# katE, Catalase HPII in Escherichia coli

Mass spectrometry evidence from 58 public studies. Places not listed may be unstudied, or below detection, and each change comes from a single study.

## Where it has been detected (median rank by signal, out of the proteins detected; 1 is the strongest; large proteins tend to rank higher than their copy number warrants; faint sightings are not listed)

biofilm — #160 of 2100 (2 studies, 64 to 250)
cultured cells (Escherichia coli with Escherichia phage hildybeyeler) — #220 of 2400 (1 study)
cultured cells (Escherichia coli with Piromyces finnis) — #210 of 1600 (1 study)
cultured cells — #400 of 1800 (49 studies, middle half 160 to 700)
adhered cells — #310 of 1000 (1 study)
cultured cells (Escherichia coli with Escherichia virus T7) — #860 of 2700 (1 study)

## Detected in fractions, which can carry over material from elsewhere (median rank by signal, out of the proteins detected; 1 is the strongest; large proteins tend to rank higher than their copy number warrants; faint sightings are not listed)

cultured cells, soluble high molecular weight fraction — #83 of 1800 (1 study)
cultured cells, OOPS interphase — #120 of 1100 (1 study)
cultured cells, protein aggregates — #210 of 2400 (1 study)
cultured cells, 20S particles — #160 of 1100 (1 study)
culture medium (Escherichia phage lambda with Escherichia coli) — #200 of 1500 (1 study)
cultured cells, 30S ribosomal particles — #230 of 1000 (1 study)
cultured cells, 40S particles — #240 of 1000 (1 study)

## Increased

Escherichia coli K-12 MG1655 cells grown in MOPS glucose minimal medium; aerobic vs anaerobic growth, wild type: 1.9-fold (n=3)
Escherichia coli K-12 DH5α cells grown in M9LB medium; exponential phase vs lag phase: 2.1-fold (n=3)
OOPS interphase (protein-RNA adducts) from UV-cross-linked Escherichia coli K-12 DH5α cells grown in M9LB medium; exponential phase vs lag phase: 1.8-fold (n=3)
Escherichia coli K-12 MG1655 cells grown in Gutnick minimal medium and nitrogen-starved for 24 h; sdsR deletion vs wild type: 1.5-fold (n=3)
Escherichia coli K-12 MG1655 cultures; lon E240K suppressor vs rnpA49 parent, both at 30 C: 1.6-fold (n=2)
Escherichia coli K-12 MG1655 cultures in minimal medium; 0.45 mM glyphosate from start (chronic) vs vehicle control: 2.6-fold (n=3)
Escherichia coli K-12 MG1655 cultures in minimal medium; 0.95 mM glyphosate from start (chronic) vs vehicle control: 2.5-fold (n=3)
Escherichia coli K-12 MG1655 cultures in minimal medium; 0.95 mM glyphosate added at 4 h (acute) vs vehicle control: 2.8-fold (n=3)
engineered formatotrophic Escherichia coli K4 strains carrying the mevalonate pathway plasmid; K4M* strain vs K4e parental strain, during mevalonate production: 1.8-fold (n=4)
Escherichia coli BW25113 cells grown in M9 minimal medium; argR deletion vs wild type, both in glucose plus casamino acids: 2-fold (n=3)
Escherichia coli BW25113 cells grown in Mueller Hinton broth, stationary phase; tolC ybjP double deletion vs wild type, stationary phase: 1.5-fold (n=3)

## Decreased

Escherichia coli MG1655 cells grown in LB; dnaKJ deletion vs wild type: 4.5-fold (n=2)
Escherichia coli MG1655 cells grown in LB; dnaKJ and lon deletion vs wild type: 4.4-fold (n=2)
Escherichia coli K-12 cells; editing-deficient IleRS vs wild-type IleRS, both with clpB deletion and valine added: 1.8-fold (n=4)
Escherichia coli K-12 cells; editing-deficient IleRS vs wild-type IleRS, both with clpB deletion and norvaline added: 2.5-fold (n=4)
Escherichia coli K-12 cells; norvaline added vs no addition, editing-deficient IleRS with clpB deletion: 2.4-fold (n=4)
Escherichia coli K-12 cells; valine added vs no addition, editing-deficient IleRS: 1.5-fold (n=4)
Escherichia coli K-12 cells; norvaline added vs no addition, editing-deficient IleRS: 2.9-fold (n=4)
Escherichia coli W3110 Δrha cells carrying a rhamnose-inducible expression vector, grown in LB; periplasmic hGH production (DsbA signal peptide) vs empty vector: 2.7-fold (n=3)
Escherichia coli W3110 Δrha cells carrying a rhamnose-inducible expression vector, grown in LB; periplasmic hGH production (Hbp signal peptide) vs empty vector: 3.9-fold (n=3)
Escherichia coli W3110 Δrha cells carrying a rhamnose-inducible expression vector, grown in LB; periplasmic hGH production (OmpA signal peptide) vs empty vector: 2.3-fold (n=3)
Escherichia coli K-12 MG1655 cells grown in MOPS glucose minimal medium; fur deletion vs wild type, anaerobic growth: 2.4-fold (n=3)
Escherichia coli K-12 MG1655 cells grown in MOPS glucose minimal medium; fur deletion vs wild type, aerobic growth: 1.8-fold (n=3)
Escherichia coli K-12 cells growing in LB; 90 min outgrowth vs stationary phase (0 min): 2-fold (n=2)
Escherichia coli K-12 MG1655 cells grown in Gutnick minimal medium and nitrogen-starved for 24 h; hfq deletion vs wild type: 6.4-fold (n=3)
Escherichia coli K-12 MG1655 cultures; 5x rnpA49 amplification vs rnpA49 parent, both at 40 C: 1.8-fold (n=2)
engineered formatotrophic Escherichia coli K4 strains carrying the mevalonate pathway plasmid; evolved K4Me2 vs K4e parental strain, during mevalonate production: 2.9-fold (n=4)
engineered formatotrophic Escherichia coli K4 strains; evolved K4Me2 vs K4e parental strain: 1.7-fold (n=3)
Escherichia coli cells grown in M9 minimal medium; glucose plus casamino acids vs glucose only, strain LY177: 1.6-fold (n=3)
engineered E. coli strain MX203 cultures; 0.05 mM IPTG vs no IPTG, phaB plasmid: 1.7-fold (n=3)
engineered E. coli strain MX203 cultures; 0.5 mM IPTG vs no IPTG, phaB plasmid: 1.8-fold (n=3)